**LOC_Os03g60100, Large ribosomal subunit protein bL17c in Oryza sativa**

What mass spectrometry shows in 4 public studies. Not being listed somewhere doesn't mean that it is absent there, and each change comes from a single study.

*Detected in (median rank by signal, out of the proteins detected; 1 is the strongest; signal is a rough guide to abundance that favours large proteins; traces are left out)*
leaf [no. 1100 of 2900 (3 studies, 240 to 1400)]
shoot (Oryza sativa with Rhizoctonia solani) [no. 2700 of 4300 (1 study)]
shoot [no. 3000 of 4300 (1 study)]